DNA (cytosine-5)-methyltransferase 1 (DNMT1) in Homo sapiens (entries 1 to 269 of 1077)

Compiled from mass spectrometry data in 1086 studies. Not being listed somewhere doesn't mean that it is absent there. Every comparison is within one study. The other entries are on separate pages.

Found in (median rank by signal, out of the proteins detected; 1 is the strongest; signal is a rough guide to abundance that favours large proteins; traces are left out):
OCI-Ly1 cells — rank 83 of 7900 (1 study)
NALM-6 cells — rank 90 of 8100 (1 study)
RC-K8 cells — rank 91 of 7800 (1 study)
MDA-MB-231-LM2 cells — rank 100 of 5600 (1 study)
embryoid bodies — rank 120 of 7200 (1 study)
1BR3-hTERT cells — rank 140 of 7400 (1 study)
MDA-MB-468 cells — rank 150 of 5600 (5 studies, 89 to 920)
LM2 cells — rank 170 of 7400 (1 study)
UT-7 cells — rank 160 of 5900 (1 study)
KYSE-270 cells — rank 200 of 8300 (1 study)
TEX cells — rank 190 of 6800 (1 study)
MEL202 R625G-DEG cells — rank 210 of 7900 (1 study)
D283 Med cells — rank 230 of 9600 (1 study)
KBM-7 cells — rank 210 of 7500 (1 study)
kidney organoids — rank 160 of 4200 (1 study)
giant cell tumor of bone cells — rank 230 of 7000 (1 study)
cancer cell lines — rank 240 of 7300 (1 study)
TIG-3 cells — rank 240 of 6700 (1 study)
2-cell embryo — rank 230 of 6100 (1 study)
HaCaT cells (Homo sapiens with Human alphaherpesvirus 1) — rank 230 of 5800 (1 study)
KG-1a cells — rank 240 of 6000 (1 study)
JJN-3 cells — rank 300 of 8400 (1 study)
A549 cells (Homo sapiens with Simian adenovirus Y25 with Severe acute respiratory syndrome coronavirus 2) — rank 260 of 6400 (1 study)
RD cells (Homo sapiens with Enterovirus A71) — rank 170 of 2600 (1 study)
SCC13 cells — rank 230 of 4400 (1 study)
SNU-C5 cells (Homo sapiens with Escherichia coli) — rank 340 of 9100 (1 study)
Flp-In T-REx 293 cells — rank 340 of 8300 (1 study)
SNU-C5 cells — rank 330 of 8000 (1 study)
CHME3 cells — rank 240 of 3800 (1 study)
HEL92.1.7 cells — rank 300 of 5800 (1 study)
U1 cells (Homo sapiens with Human immunodeficiency virus 1) — rank 320 of 6400 (1 study)
OCI-AML5 cells — rank 310 of 5900 (1 study)
blastocyst — rank 310 of 5800 (1 study)
ovarian clear cell carcinoma cells — rank 320 of 6100 (1 study)
MOLT-4 cells — rank 300 of 5600 (2 studies, 110 to 500)
fibroblasts (Homo sapiens with Murine respirovirus) — rank 350 of 7300 (1 study)
EOL-1 cells — rank 320 of 5900 (1 study)
NCI-H929 cells — rank 390 of 8500 (1 study)
osteosarcoma cells — rank 360 of 7100 (1 study)
T2 cells — rank 290 of 4700 (1 study)
GP2d cells — rank 340 of 6200 (1 study)
stem cell-derived cerebral organoids — rank 340 of 5600 (1 study)
RS4;11 cells — rank 350 of 5800 (1 study)
T-ALL cells — rank 410 of 7500 (1 study)
U937 cells — rank 360 of 5800 (5 studies, 70 to 770)
bladder cancer cell lines — rank 330 of 4900 (1 study)
KMS-34 cells — rank 330 of 4700 (1 study)
decidua — rank 210 of 1900 (1 study)
CD8+ CAR-T cells — rank 400 of 6400 (1 study)
KG-1 cells — rank 390 of 6000 (1 study)
A673 cells — rank 390 of 5900 (2 studies, 130 to 650)
low-grade serous ovarian cancer cells — rank 300 of 3400 (1 study)
B-ALL cells — rank 220 of 1800 (1 study)
SK-N-BE(2) cells (Homo sapiens with Human alphaherpesvirus 3) — rank 380 of 5600 (1 study)
1321N1 cells — rank 530 of 11000 (1 study)
293T cells (Homo sapiens with Severe acute respiratory syndrome coronavirus 2) — rank 450 of 7600 (1 study)
ML-2 cells — rank 390 of 5800 (1 study)
SET-2 cells — rank 400 of 5900 (1 study)
Mono-Mac-6 cells — rank 410 of 6000 (1 study)
MM6 cells — rank 420 of 5900 (1 study)
OCI-AML2 cells — rank 440 of 6100 (1 study)
HPB-ALL cells — rank 330 of 3200 (1 study)
renal proximal tubular epithelial cells (Homo sapiens with BK polyomavirus) — rank 510 of 7500 (1 study)
NB4 cells — rank 420 of 4900 (2 studies, 210 to 620)
PL-21 cells — rank 450 of 5700 (1 study)
iPSC-derived neuronal cells — rank 520 of 7600 (1 study)
PLB-985 cells — rank 460 of 5900 (1 study)
Burkitt lymphoma tumor — rank 420 of 4900 (1 study)
JeKo-1 cells — rank 460 of 5500 (1 study)
SIG-M5 cells — rank 480 of 5800 (1 study)
LS180 cells — rank 660 of 11000 (1 study)
OECM-1 cells — rank 520 of 6700 (1 study)
cultured breast cell line — rank 540 of 6900 (1 study)
MD55A3 cells — rank 570 of 7700 (1 study)
Ishikawa cells — rank 480 of 5400 (2 studies, 240 to 720)
Kasumi-1 cells — rank 470 of 5000 (2 studies, 360 to 580)
HFFF-TERT fibroblasts (Homo sapiens with Vaccinia virus) — rank 560 of 6900 (2 studies, 380 to 740)
SD-1 cells — rank 510 of 5700 (1 study)
NCI-H1568 cells — rank 570 of 7200 (1 study)
renal proximal tubular epithelial cells — rank 590 of 7500 (1 study)
embryonic stem cells — rank 570 of 7100 (6 studies, 140 to 1700)
HCCLM3 cells — rank 520 of 5800 (1 study)
CHP-212 cells — rank 300 of 1900 (1 study)
RKO cells — rank 500 of 5200 (9 studies, middle half 440 to 580)
MDA-MB-435 cells — rank 310 of 2000 (1 study)
THP-1 macrophages (Homo sapiens with Vaccinia virus) — rank 590 of 7200 (1 study)
BT-20 cells — rank 640 of 8100 (1 study)
HLE-B3 cells — rank 480 of 4600 (1 study)
BT-474 cells — rank 540 of 5800 (4 studies, 210 to 1200)
A549 cells (Homo sapiens with Human adenovirus C serotype 5) — rank 530 of 5600 (1 study)
SK-BR-3 cells — rank 540 of 5600 (3 studies, 92 to 2100)
NT2-D1 cells — rank 500 of 4800 (1 study)
fibroblasts (Homo sapiens with Human betaherpesvirus 5) — rank 600 of 6900 (1 study)
MCF7 and T47D cells — rank 630 of 7400 (1 study)
KM12 cells — rank 540 of 5500 (2 studies, 470 to 620)
SKM-1 cells — rank 570 of 6000 (1 study)
PEER cells — rank 430 of 3400 (1 study)
HFFF-TERT fibroblasts — rank 630 of 6900 (2 studies, 450 to 810)
AC16 cells (Homo sapiens with Severe acute respiratory syndrome coronavirus 2) — rank 500 of 4400 (1 study)
Hep3B2.1-7 cells — rank 620 of 6600 (1 study)
LNCaP AI cells — rank 640 of 6700 (1 study)
A549-hACE2 cells (Homo sapiens with Severe acute respiratory syndrome coronavirus 2) — rank 640 of 6700 (1 study)
143B cells — rank 530 of 4500 (1 study)
PeTa cells — rank 480 of 3700 (1 study)
A1847 cells — rank 530 of 4400 (1 study)
mammary epithelial and breast cancer cell lines — rank 520 of 4300 (1 study)
lymphoblastoid cells — rank 480 of 3600 (2 studies, 190 to 760)
SW1990 cells — rank 670 of 7000 (1 study)
Ewing sarcoma xenograft tumors (Homo sapiens with Mus musculus) — rank 600 of 5600 (1 study)
Merkel cell carcinoma xenograft tumor (Homo sapiens with Mus musculus) — rank 830 of 11000 (1 study)
iPSC-derived neural cells — rank 730 of 8300 (1 study)
OMM2.3 cells — rank 460 of 3300 (1 study)
SNU-423 cells — rank 660 of 6600 (1 study)
K029A cells — rank 680 of 6600 (1 study)
induced pluripotent stem cells — rank 710 of 7200 (19 studies, middle half 550 to 1200)
P12-ICHIKAWA cells — rank 490 of 3300 (1 study)
UM-UC-3 cells — rank 610 of 5200 (1 study)
hTERT RPE-1 cells — rank 720 of 7100 (3 studies, 480 to 2400)
luminal progenitor cells — rank 650 of 5800 (1 study)
Panc 10.05 cells — rank 640 of 5500 (1 study)
HPAC cells — rank 680 of 6100 (1 study)
cultured cancer cells — rank 790 of 8300 (1 study)
A549-hACE2 cells — rank 710 of 6700 (1 study)
COR-L24 cells — rank 810 of 8500 (1 study)
SKOV3-IP1 cells — rank 700 of 6300 (1 study)
MOLT-16 cells — rank 520 of 3400 (1 study)
Huh7 cells (Homo sapiens with MERS coronavirus) — rank 750 of 6900 (1 study)
SEM cells — rank 820 of 8100 (1 study)
THP-1 cells (Homo sapiens with Semliki Forest virus) — rank 650 of 4900 (1 study)
HFFF2 cells (Homo sapiens with Human betaherpesvirus 5) — rank 770 of 6800 (1 study)
T-REx-293 cells — rank 790 of 7100 (2 studies, 520 to 1100)
glioma stem cells — rank 790 of 7000 (3 studies, 520 to 1700)
iPS cells — rank 550 of 3400 (5 studies, 340 to 1400)
LS1034 cells — rank 850 of 7900 (1 study)
tumor pericytes — rank 730 of 5600 (1 study)
LM3 cells — rank 720 of 5300 (1 study)
C1R cells — rank 470 of 2200 (1 study)
A549-ACE2 cells — rank 750 of 5700 (3 studies, 440 to 1200)
foreskin fibroblasts — rank 690 of 4900 (2 studies, 620 to 760)
Huh7 cells (Homo sapiens with SARS coronavirus) — rank 800 of 6500 (1 study)
RD cells — rank 870 of 7700 (2 studies, 530 to 1200)
gastric cancer cell lines — rank 860 of 7500 (1 study)
SaOS-2 cells — rank 830 of 7000 (1 study)
SU.86.86 cells — rank 890 of 7900 (1 study)
U-87 MG cells — rank 860 of 7400 (3 studies, 720 to 1500)
hESC-derived organoids — rank 850 of 7200 (1 study)
SUM159PT cells — rank 750 of 5600 (5 studies, 290 to 1300)
SK-MEL-147 cells — rank 900 of 8000 (1 study)
LPS141 cells — rank 920 of 8200 (1 study)
MDA-MB-231 cells — rank 690 of 4600 (36 studies, middle half 430 to 1100)
MAST109 cells — rank 950 of 8700 (1 study)
ME-1 cells — rank 780 of 5800 (1 study)
A549-ACE2 cells (Homo sapiens with Severe acute respiratory syndrome coronavirus 2) — rank 780 of 5700 (3 studies, 580 to 1400)
KM12L4a cells — rank 780 of 5600 (1 study)
WaGa cells (Homo sapiens with Merkel cell polyomavirus) — rank 670 of 4200 (1 study)
KCNR cells — rank 970 of 8700 (1 study)
451Lu cells — rank 660 of 4000 (1 study)
BT-549 cells — rank 810 of 5900 (4 studies, 280 to 1900)
urothelial cells (Homo sapiens with BK polyomavirus) — rank 920 of 7500 (1 study)
RH36 cells — rank 700 of 4300 (1 study)
HEL cells — rank 790 of 5500 (1 study)
HUVEC-CS cells — rank 830 of 5900 (1 study)
293T cells — rank 790 of 5400 (2 studies, 460 to 1100)
HK-2 cells (Homo sapiens with Severe acute respiratory syndrome coronavirus 2) — rank 710 of 4300 (1 study)
Hs 578T cells — rank 820 of 5600 (2 studies, 420 to 1200)
urothelial cells — rank 940 of 7500 (1 study)
OV81.2 cells — rank 930 of 7200 (1 study)
Ramos cells — rank 740 of 4500 (5 studies, 530 to 1300)
CD34+ hematopoietic stem/progenitor cells — rank 930 of 7000 (1 study)
Mast97 cells — rank 1000 of 8700 (1 study)
AC16 cells — rank 900 of 6500 (2 studies, 770 to 1000)
HFFF-TERT fibroblasts (Homo sapiens with Human betaherpesvirus 5) — rank 940 of 7000 (2 studies, 600 to 1300)
NB1 cells — rank 1000 of 8300 (2 studies, 410 to 1700)
BeWo b30 cells — rank 720 of 4000 (1 study)
HaCaT cells — rank 960 of 7100 (4 studies, 210 to 2100)
WM239A cells — rank 970 of 7200 (1 study)
T24 cells — rank 870 of 5700 (3 studies, 300 to 2000)
HEK293T cells — rank 830 of 5300 (46 studies, middle half 610 to 1200)
acute myeloid leukemia cells — rank 750 of 4300 (1 study)
C-28/I2 cells — rank 710 of 3800 (1 study)
HAP1 cells — rank 970 of 7000 (12 studies, middle half 300 to 1200)
HCT116 cells — rank 830 of 5100 (34 studies, middle half 500 to 1200)
LOUCY cells — rank 700 of 3600 (1 study)
THP-1 cells — rank 780 of 4400 (19 studies, middle half 500 to 1200)
SeAx cells — rank 690 of 3500 (1 study)
CCRF-CEM cells — rank 710 of 3600 (1 study)
ALL-SIL cells — rank 680 of 3300 (1 study)
TT cells — rank 1100 of 8100 (1 study)
QBI-293 cells — rank 990 of 7000 (1 study)
SW480 cells — rank 960 of 6500 (9 studies, middle half 640 to 1400)
mesenchymal stem cells — rank 990 of 6900 (2 studies, 610 to 1400)
SK-MEL-2 cells — rank 1100 of 8000 (1 study)
mammary xenograft tumor (Homo sapiens with Mus musculus) — rank 1100 of 8100 (1 study)
U251 cells — rank 980 of 6600 (2 studies, 950 to 1000)
CD4+ T cells — rank 870 of 5200 (4 studies, 440 to 1400)
A375 cells — rank 920 of 5800 (15 studies, middle half 700 to 1100)
GAMG cells — rank 1000 of 7000 (2 studies, 880 to 1200)
bone marrow plasma cells — rank 950 of 5900 (1 study)
NCI-H1975 cells — rank 920 of 5500 (2 studies, 900 to 940)
NT2 cells — rank 980 of 6100 (2 studies, 800 to 1200)
BJ-5ta cells — rank 1000 of 6400 (1 study)
KARPAS-45 cells — rank 730 of 3400 (1 study)
HEK293 cells — rank 970 of 5900 (48 studies, middle half 540 to 1400)
SK-N-BE(2) cells — rank 1000 of 6600 (2 studies, 400 to 1700)
HSB-2 cells — rank 730 of 3300 (1 study)
HL-60 cells — rank 860 of 4600 (6 studies, 90 to 3400)
HEK293 Flp-In cells — rank 1200 of 8400 (1 study)
NCI-H660 cells — rank 1200 of 9500 (1 study)
lymphoma cell lines — rank 1200 of 9100 (1 study)
GSC456 glioblastoma stem cells — rank 1100 of 7000 (1 study)
frontal lobe — rank 700 of 3000 (1 study)
A431/CCKBR cells — rank 770 of 3500 (1 study)
SF188 cells — rank 680 of 2800 (1 study)
SCaBER cells — rank 950 of 5400 (1 study)
T cells — rank 840 of 4200 (6 studies, 440 to 1500)
prostate tumor orthograft (Homo sapiens with Mus musculus) — rank 710 of 3000 (1 study)
SW1463 cells — rank 1200 of 8600 (1 study)
HMy2.C1R cells — rank 1200 of 7700 (1 study)
HSMM-C3 cells — rank 840 of 4100 (1 study)
OVCAR-8 cells — rank 1000 of 6000 (3 studies, 160 to 1100)
vertebra bone marrow — rank 970 of 5400 (1 study)
fibroblasts (Homo sapiens with human cytomegalovirus) — rank 1100 of 6600 (1 study)
osteoblasts — rank 1100 of 7100 (1 study)
activated CD4+ T cells — rank 790 of 3400 (1 study)
MV4-11 cells — rank 1100 of 6300 (6 studies, 410 to 2000)
Caco-2 cells (Homo sapiens with Severe acute respiratory syndrome coronavirus 2) — rank 970 of 5100 (4 studies, 770 to 1300)
MIA PaCa-2 cells — rank 1100 of 6100 (9 studies, middle half 620 to 1500)
A431 cells — rank 1200 of 7900 (3 studies, 1100 to 1700)
RPMI-8226 cells — rank 1100 of 6200 (2 studies, 520 to 1600)
OCI cells — rank 740 of 2900 (1 study)
T47D cells — rank 990 of 5200 (6 studies, 390 to 1700)
SW620 cells — rank 980 of 5000 (6 studies, 420 to 1300)
OE33 cells — rank 940 of 4600 (2 studies, 330 to 1500)
Patu-T cells — rank 740 of 2800 (1 study)
liver sinusoidal endothelial cells — rank 1200 of 6800 (1 study)
fibroblasts — rank 1200 of 6800 (5 studies, 350 to 2700)
Caco-2 cells — rank 980 of 4900 (6 studies, 310 to 2800)
K562 cells — rank 1100 of 6000 (22 studies, middle half 620 to 1400)
MKL-1 cells (Homo sapiens with Merkel cell polyomavirus) — rank 880 of 3900 (1 study)
diffuse intrinsic pontine glioma cells — rank 720 of 2600 (1 study)
neuroblastoma cells — rank 730 of 2700 (2 studies, 410 to 1100)
PC-3 and PC-3M cells — rank 730 of 2600 (1 study)
HT-1080 cells — rank 1000 of 5000 (5 studies, 450 to 1900)
HBEC3-KT cells — rank 970 of 4600 (1 study)
A549 cells (Homo sapiens with Influenza B virus) — rank 1000 of 5300 (1 study)
LS174T cells — rank 980 of 4700 (2 studies, 890 to 1100)
BLM cells — rank 1300 of 7700 (1 study)
ChiPS4 cells — rank 890 of 3900 (1 study)
prostate cancer cells — rank 1200 of 7100 (3 studies, 540 to 1600)
Jurkat cells — rank 1100 of 5600 (19 studies, middle half 580 to 1300)
Ewing sarcoma cells — rank 1300 of 7300 (1 study)
BT40 cells — rank 1000 of 4600 (1 study)
CD4+CCR6+ T cells — rank 1000 of 5000 (1 study)
EA.hy926 cells — rank 1300 of 7900 (2 studies, 950 to 1700)
NCI-H23 cells — rank 1100 of 5400 (2 studies, 860 to 1300)
MFM223 and MDA-MB-231 cells — rank 1200 of 6900 (1 study)
OCI-AML3 cells — rank 980 of 4300 (3 studies, 460 to 2800)
ERα-CALUX cells — rank 1000 of 4700 (1 study)
DAOY cells — rank 1200 of 5900 (2 studies, 1100 to 1200)
MO3.13 cells — rank 640 of 1800 (4 studies, 300 to 1400)
SK-MEL-239 cells — rank 1000 of 4700 (1 study)
HFF-1 cells (Homo sapiens with Human betaherpesvirus 5) — rank 1100 of 5100 (1 study)
A549 cells (Homo sapiens with Influenza A virus) — rank 1300 of 7100 (4 studies, 770 to 3900)
IMR-32 cells — rank 860 of 3200 (1 study)
neural progenitor cells — rank 1300 of 7300 (3 studies, 1200 to 1600)
MM.1S cells — rank 1100 of 5400 (7 studies, 270 to 3600)
low-density neutrophils — rank 880 of 3200 (1 study)
A549 cells — rank 1200 of 6400 (23 studies, middle half 1000 to 2000)
iPSC-derived cardiac cells — rank 1300 of 6800 (1 study)